Yersinia pestis Uridine phosphorylase (udp) [A0A2U2H2T8]

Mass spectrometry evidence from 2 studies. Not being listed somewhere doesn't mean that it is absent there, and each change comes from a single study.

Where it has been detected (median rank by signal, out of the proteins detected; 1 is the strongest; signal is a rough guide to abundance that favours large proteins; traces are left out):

- cultured cells [no. 33 of 1600 (1 study)]
- flea proventriculus (Yersinia pestis with Xenopsylla cheopis) [no. 180 of 1300 (1 study)]

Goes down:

- Yersinia pestis KIM10+ grown in LB broth at 21 °C to mid-exponential phase | hdfR deletion vs wild type, grown at 21 °C | 1.7-fold (n=5)
- Yersinia pestis KIM10+ grown in LB broth at 37 °C to mid-exponential phase | hdfR deletion vs wild type, grown at 37 °C | 2.9-fold (n=5)